# Extracellular matrix of proliferative human HEp3 head and neck squamous cell carcinoma xenografts in mice

HEp3 cells, a human head and neck squamous cell carcinoma line, were grown as fast-growing tumors in mice. The tumors were broken up and extracted with a series of buffers that strip away soluble, mostly intracellular proteins, leaving an insoluble fraction enriched in extracellular matrix. Because the tumor cells are human and the surrounding stroma is mouse, proteins from both species are present, and most can be traced to tumor or host.

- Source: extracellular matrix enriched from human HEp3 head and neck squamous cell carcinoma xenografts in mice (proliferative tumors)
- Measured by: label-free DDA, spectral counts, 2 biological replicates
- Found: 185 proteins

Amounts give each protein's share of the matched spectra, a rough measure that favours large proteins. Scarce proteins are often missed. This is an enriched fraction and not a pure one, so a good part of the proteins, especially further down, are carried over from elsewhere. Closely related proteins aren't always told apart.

gene	accession	description	organism	share (ppm)	seen_in
Col1a1	P11087	Collagen alpha-1(I) chain	Mus musculus	88000	2/2
FN1	P02751	Fibronectin	Homo sapiens	65000	2/2
Fbn1	Q61554	Fibrillin-1	Mus musculus	61000	2/2
Fga	E9PV24	Fibrinogen alpha chain	Mus musculus	46000	2/2
VIM	P08670	Vimentin	Homo sapiens	39000	2/2
Col1a2	Q01149	Collagen alpha-2(I) chain	Mus musculus	37000	2/2
Col6a3	E9PWQ3	Collagen alpha-3(VI) chain	Mus musculus	37000	2/2
Fgb	Q8K0E8	Fibrinogen beta chain	Mus musculus	36000	2/2
Fgg	Q8VCM7	Fibrinogen gamma chain	Mus musculus	34000	2/2
Postn	Q62009	Periostin	Mus musculus	29000	2/2
Fn1	P11276	Fibronectin	Mus musculus	25000	2/2
Col12a1	Q60847	Collagen alpha-1(XII) chain	Mus musculus	22000	2/2
H4C1	P62805	Histone H4	Homo sapiens	22000	2/2
Tnc	Q80YX1	Tenascin	Mus musculus	20000	2/2
PLEC	Q15149	Plectin	Homo sapiens	19000	2/2
EEF1A1	P68104	Elongation factor 1-alpha 1	Homo sapiens	19000	2/2
Tgfbi	P82198	Transforming growth factor-beta-induced protein ig-h3	Mus musculus	15000	2/2
Col4a2	P08122	Collagen alpha-2(IV) chain	Mus musculus	15000	2/2
LTBP1	Q14766	Latent-transforming growth factor beta-binding protein 1	Homo sapiens	15000	2/2
TNC	P24821	Tenascin	Homo sapiens	10000	2/2
TUBB	P07437	Tubulin beta chain	Homo sapiens	9400	2/2
ACTG1	P63261	Actin, cytoplasmic 2	Homo sapiens	7700	2/2
HSP90AB1	P08238	Heat shock protein HSP 90-beta	Homo sapiens	7400	2/2
Col6a2	Q02788	Collagen alpha-2(VI) chain	Mus musculus	6600	2/2
EEF2	P13639	Elongation factor 2	Homo sapiens	6300	2/2
H1-4	P10412	Histone H1.4	Homo sapiens	6200	2/2
H3C1	P68431	Histone H3.1	Homo sapiens	6200	2/2
Col6a1	Q04857	Collagen alpha-1(VI) chain	Mus musculus	6200	2/2
Col5a1	O88207	Collagen alpha-1(V) chain	Mus musculus	6000	2/2
H2AC1	Q96QV6	Histone H2A type 1-A	Homo sapiens	5900	2/2
Emilin1	Q99K41	EMILIN-1	Mus musculus	5700	2/2
COL6A3	P12111	Collagen alpha-3(VI) chain	Homo sapiens	5600	2/2
H2BC5	P58876	Histone H2B type 1-D	Homo sapiens	5600	2/2
PRDX1	Q06830	Peroxiredoxin-1	Homo sapiens	5600	2/2
TUBA1A	Q71U36	Tubulin alpha-1A chain	Homo sapiens	5500	2/2
Tgm2	P21981	Protein-glutamine gamma-glutamyltransferase 2	Mus musculus	5500	2/2
Col4a1	P02463	Collagen alpha-1(IV) chain	Mus musculus	5300	2/2
LBR	Q14739	Delta(14)-sterol reductase LBR	Homo sapiens	5100	2/2
ANXA2	P07355	Annexin A2	Homo sapiens	4900	2/2
Itih2	Q61703	Inter-alpha-trypsin inhibitor heavy chain H2	Mus musculus	4400	2/2
MYO1C	O00159	Unconventional myosin-Ic	Homo sapiens	4400	2/2
FLNA	P21333	Filamin-A	Homo sapiens	4300	2/2
DYNC1H1	Q14204	Cytoplasmic dynein 1 heavy chain 1	Homo sapiens	4100	2/2
LUC7L2	Q9Y383	Putative RNA-binding protein Luc7-like 2	Homo sapiens	4100	2/2
Alb	P07724	Albumin	Mus musculus	4100	2/2
NCL	P19338	Nucleolin	Homo sapiens	3900	2/2
Col3a1	P08121	Collagen alpha-1(III) chain	Mus musculus	3800	2/2
Hbbt1	A8DUK2	Beta-globin	Mus musculus	3800	1/2
LMNA	P02545	Prelamin-A/C	Homo sapiens	3700	2/2
KRT9	P35527	Keratin, type I cytoskeletal 9	Homo sapiens	3600	2/2
Hbb-b2	P02089	Hemoglobin subunit beta-2	Mus musculus	3500	2/2
HSPA8	P11142	Heat shock cognate 71 kDa protein	Homo sapiens	3400	2/2
SLC25A5	P05141	ADP/ATP translocase 2	Homo sapiens	3400	2/2
Col5a2	Q3U962	Collagen alpha-2(V) chain	Mus musculus	3300	2/2
Hspg2	Q05793	Basement membrane-specific heparan sulfate proteoglycan core protein	Mus musculus	3200	2/2
SRSF2	Q01130	Serine/arginine-rich splicing factor 2	Homo sapiens	3100	2/2
Emilin2	Q8K482	EMILIN-2	Mus musculus	3000	2/2
Krt10	P02535	Keratin, type I cytoskeletal 10	Mus musculus	3000	2/2
NUP205	Q92621	Nuclear pore complex protein Nup205	Homo sapiens	2900	2/2
Hba	P01942	Hemoglobin subunit alpha	Mus musculus	2900	2/2
Col5a3	Q9JLI2	Collagen type V alpha 3 chain	Mus musculus	2800	2/2
HNRNPA2B1	P22626	Heterogeneous nuclear ribonucleoproteins A2/B1	Homo sapiens	2700	2/2
Igfbp7	Q61581	Insulin-like growth factor-binding protein 7	Mus musculus	2400	2/2
H1-5	P16401	Histone H1.5	Homo sapiens	2400	2/2
LGALS1	P09382	Galectin-1	Homo sapiens	2400	2/2
RPL7	P18124	Large ribosomal subunit protein uL30	Homo sapiens	2400	2/2
PRSS23	O95084	Serine protease 23	Homo sapiens	2400	2/2
HSPA9	P38646	Stress-70 protein, mitochondrial	Homo sapiens	2400	1/2
CTTN	Q14247	Src substrate cortactin	Homo sapiens	2300	2/2
HNRNPK	P61978	Heterogeneous nuclear ribonucleoprotein K	Homo sapiens	2300	2/2
DDX17	Q92841	Probable ATP-dependent RNA helicase DDX17	Homo sapiens	2300	2/2
RAN	P62826	GTP-binding nuclear protein Ran	Homo sapiens	2200	2/2
FUS	P35637	RNA-binding protein FUS	Homo sapiens	2200	2/2
RPL15	P61313	Large ribosomal subunit protein eL15	Homo sapiens	2200	2/2
PKM	P14618	Pyruvate kinase PKM	Homo sapiens	2000	2/2
C3	P01027	Complement C3	Mus musculus	2000	2/2
PCBP1	Q15365	Poly(rC)-binding protein 1	Homo sapiens	1900	2/2
Fbn2	Q61555	Fibrillin-2	Mus musculus	1900	1/2
EIF4A1	P60842	Eukaryotic initiation factor 4A-I	Homo sapiens	1900	2/2
HMGA1	P17096	High mobility group protein HMG-I/HMG-Y	Homo sapiens	1800	2/2
Hbb-b1	P02088	Hemoglobin subunit beta-1	Mus musculus	1800	1/2
RPL13A	P40429	Large ribosomal subunit protein uL13	Homo sapiens	1800	2/2
RPL28	P46779	Large ribosomal subunit protein eL28	Homo sapiens	1800	2/2
CFL1	P23528	Cofilin-1	Homo sapiens	1800	2/2
DPYSL3	Q14195	Dihydropyrimidinase-related protein 3	Homo sapiens	1700	1/2
THSD4	Q6ZMP0	Thrombospondin type-1 domain-containing protein 4	Homo sapiens	1700	2/2
Fbln2	P37889	Fibulin-2	Mus musculus	1600	2/2
UBA52	P62987	Ubiquitin-ribosomal protein eL40 fusion protein	Homo sapiens	1600	2/2
NPM1	P06748	Nucleophosmin	Homo sapiens	1600	2/2
SFPQ	P23246	Splicing factor, proline- and glutamine-rich	Homo sapiens	1500	2/2
KRT2	P35908	Keratin, type II cytoskeletal 2 epidermal	Homo sapiens	1400	2/2
TUFM	P49411	Elongation factor Tu, mitochondrial	Homo sapiens	1400	1/2
PFN1	P07737	Profilin-1	Homo sapiens	1400	2/2
Ecm1	Q61508	Extracellular matrix protein 1	Mus musculus	1400	2/2
CAV1	Q03135	Caveolin-1	Homo sapiens	1300	2/2
COL12A1	Q99715	Collagen alpha-1(XII) chain	Homo sapiens	1300	2/2
RPL4	P36578	Large ribosomal subunit protein uL4	Homo sapiens	1300	2/2
DDX3X	O00571	ATP-dependent RNA helicase DDX3X	Homo sapiens	1300	2/2
TLN1	Q9Y490	Talin-1	Homo sapiens	1300	1/2
HSP90AA1	P07900	Heat shock protein HSP 90-alpha	Homo sapiens	1300	2/2
S100a9	P31725	Protein S100-A9	Mus musculus	1200	2/2
PRPF8	Q6P2Q9	Pre-mRNA-processing-splicing factor 8	Homo sapiens	1100	2/2
RNH1	P13489	Ribonuclease inhibitor	Homo sapiens	1100	2/2
MBOAT7	Q96N66	Membrane-bound acylglycerophosphatidylinositol O-acyltransferase MBOAT7	Homo sapiens	1100	2/2
RPL34	P49207	Large ribosomal subunit protein eL34	Homo sapiens	1100	2/2
Serpinf2	Q61247	Alpha-2-antiplasmin	Mus musculus	1100	1/2
Vwf	Q8CIZ8	von Willebrand factor	Mus musculus	1100	1/2
Myh9	Q8VDD5	Myosin-9	Mus musculus	1100	2/2
Lum	P51885	Lumican	Mus musculus	1100	2/2
COL6A2	P12110	Collagen alpha-2(VI) chain	Homo sapiens	1100	2/2
SSBP1	Q04837	Single-stranded DNA-binding protein, mitochondrial	Homo sapiens	1100	2/2
SLC25A3	Q00325	Solute carrier family 25 member 3	Homo sapiens	1000	2/2
Plg	P20918	Plasminogen	Mus musculus	1000	2/2
POSTN	Q15063	Periostin	Homo sapiens	990	2/2
HNRNPA1	P09651	Heterogeneous nuclear ribonucleoprotein A1	Homo sapiens	990	2/2
YWHAQ	P27348	14-3-3 protein theta	Homo sapiens	910	2/2
TPM4	P67936	Tropomyosin alpha-4 chain	Homo sapiens	910	2/2
STT3A	P46977	Dolichyl-diphosphooligosaccharide--protein glycosyltransferase subunit STT3A	Homo sapiens	870	2/2
PRKDC	P78527	DNA-dependent protein kinase catalytic subunit	Homo sapiens	870	2/2
COL1A1	P02452	Collagen alpha-1(I) chain	Homo sapiens	870	2/2
HNRNPA3	P51991	Heterogeneous nuclear ribonucleoprotein A3	Homo sapiens	850	2/2
Gapdh	P16858	Glyceraldehyde-3-phosphate dehydrogenase	Mus musculus	850	2/2
RACK1	P63244	Small ribosomal subunit protein RACK1	Homo sapiens	830	1/2
Mpo	P11247	Myeloperoxidase	Mus musculus	830	1/2
RPS3A	P61247	Small ribosomal subunit protein eS1	Homo sapiens	830	1/2
ZRANB2	O95218	Zinc finger Ran-binding domain-containing protein 2	Homo sapiens	790	1/2
F13a1	Q8BH61	Coagulation factor XIII A chain	Mus musculus	790	1/2
NOLC1	Q14978	Nucleolar and coiled-body phosphoprotein 1	Homo sapiens	790	1/2
Lamc1	P02468	Laminin subunit gamma-1	Mus musculus	770	2/2
CYFIP1	Q7L576	Cytoplasmic FMR1-interacting protein 1	Homo sapiens	750	2/2
DHCR7	Q9UBM7	7-dehydrocholesterol reductase	Homo sapiens	730	2/2
Cpa3	P15089	Mast cell carboxypeptidase A	Mus musculus	730	2/2
PCBP2	Q15366	Poly(rC)-binding protein 2	Homo sapiens	730	2/2
COX6C	P09669	Cytochrome c oxidase subunit 6C	Homo sapiens	730	2/2
PTX3	P26022	Pentraxin-related protein PTX3	Homo sapiens	710	2/2
SNRPD2	P62316	Small nuclear ribonucleoprotein Sm D2	Homo sapiens	710	2/2
RPL13	P26373	Large ribosomal subunit protein eL13	Homo sapiens	710	2/2
Mfap5	Q9QZJ6	Microfibrillar-associated protein 5	Mus musculus	710	2/2
RPSA2	A0A8I5KQE6	Small ribosomal subunit protein uS2B	Homo sapiens	710	2/2
RPS3	P23396	Small ribosomal subunit protein uS3	Homo sapiens	690	1/2
RPS11	P62280	Small ribosomal subunit protein uS17	Homo sapiens	690	1/2
Kng1	O08677	Kininogen-1	Mus musculus	640	1/2
SRSF4	Q08170	Serine/arginine-rich splicing factor 4	Homo sapiens	640	1/2
RBM39	Q14498	RNA-binding protein 39	Homo sapiens	640	1/2
Bgn	P28653	Biglycan	Mus musculus	640	1/2
EZR	P15311	Ezrin	Homo sapiens	640	1/2
NONO	Q15233	Non-POU domain-containing octamer-binding protein	Homo sapiens	620	2/2
MAP4	P27816	Microtubule-associated protein 4	Homo sapiens	620	2/2
Thbs1	P35441	Thrombospondin-1	Mus musculus	590	2/2
SRSF3	P84103	Serine/arginine-rich splicing factor 3	Homo sapiens	590	2/2
MTHFD1	P11586	C-1-tetrahydrofolate synthase, cytoplasmic	Homo sapiens	570	2/2
RPS5	P46782	Small ribosomal subunit protein uS7	Homo sapiens	570	2/2
RPL8	P62917	Large ribosomal subunit protein uL2	Homo sapiens	570	2/2
TGFB1	P01137	Transforming growth factor beta-1 proprotein	Homo sapiens	570	2/2
RPS15A	P62244	Small ribosomal subunit protein uS8	Homo sapiens	550	1/2
HNRNPL	P14866	Heterogeneous nuclear ribonucleoprotein L	Homo sapiens	550	1/2
RPS20	P60866	Small ribosomal subunit protein uS10	Homo sapiens	550	1/2
Krt85	Q9Z2T6	Keratin, type II cuticular Hb5	Mus musculus	550	1/2
KHDRBS1	Q07666	KH domain-containing, RNA-binding, signal transduction-associated protein 1	Homo sapiens	550	1/2
RPS4X	P62701	Small ribosomal subunit protein eS4, X isoform	Homo sapiens	550	1/2
HNRNPM	P52272	Heterogeneous nuclear ribonucleoprotein M	Homo sapiens	550	1/2
SUB1	P53999	Activated RNA polymerase II transcriptional coactivator p15	Homo sapiens	480	1/2
ANP32B	Q92688	Acidic leucine-rich nuclear phosphoprotein 32 family member B	Homo sapiens	480	1/2
Col14a1	Q80X19	Collagen alpha-1(XIV) chain	Mus musculus	480	1/2
SRSF1	Q07955	Serine/arginine-rich splicing factor 1	Homo sapiens	480	1/2
PPIA	P62937	Peptidyl-prolyl cis-trans isomerase A	Homo sapiens	480	1/2
DHX15	O43143	ATP-dependent RNA helicase DHX15	Homo sapiens	480	1/2
ECM1	Q16610	Extracellular matrix protein 1	Homo sapiens	460	2/2
Vtn	P29788	Vitronectin	Mus musculus	460	2/2
CCT5	P48643	T-complex protein 1 subunit epsilon	Homo sapiens	460	2/2
Ltbp2	O08999	Latent-transforming growth factor beta-binding protein 2	Mus musculus	460	2/2
Trim28	Q62318	Transcription intermediary factor 1-beta	Mus musculus	440	2/2
RPS19	P39019	Small ribosomal subunit protein eS19	Homo sapiens	440	2/2
RPL35A	P18077	Large ribosomal subunit protein eL33	Homo sapiens	440	2/2
COX7C	P15954	Cytochrome c oxidase subunit 7C, mitochondrial	Homo sapiens	440	2/2
HSPD1	P10809	60 kDa heat shock protein, mitochondrial	Homo sapiens	420	1/2
HNRNPU	Q00839	Heterogeneous nuclear ribonucleoprotein U	Homo sapiens	420	1/2
HSPG2	P98160	Basement membrane-specific heparan sulfate proteoglycan core protein	Homo sapiens	420	1/2
RPL6	Q02878	Large ribosomal subunit protein eL6	Homo sapiens	420	1/2
ATP5F1A	P25705	ATP synthase F(1) complex subunit alpha, mitochondrial	Homo sapiens	420	1/2
HNRNPH1	P31943	Heterogeneous nuclear ribonucleoprotein H	Homo sapiens	420	1/2
HSPE1	P61604	10 kDa heat shock protein, mitochondrial	Homo sapiens	420	1/2
RPL23	P62829	Large ribosomal subunit protein uL14	Homo sapiens	420	1/2
Krt34	Q9D646	Keratin, type I cuticular Ha4	Mus musculus	420	1/2
RBM14	Q96PK6	RNA-binding protein 14	Homo sapiens	420	1/2

The most abundant proteins are core matrix components: collagen I, fibronectin, fibrillin-1, collagen VI, periostin and tenascin, several of them assigned to mouse and so likely made by host stroma. Fibrinogen chains, albumin and beta-globin point to blood and plasma trapped in the tumor tissue. Histones, vimentin, tubulin and elongation factors are leftover cellular proteins that the enrichment does not fully remove, and conserved proteins such as fibronectin and tenascin appear as separate human and mouse entries. Values are each protein's share of the total spectral counts in a sample, not absolute amounts.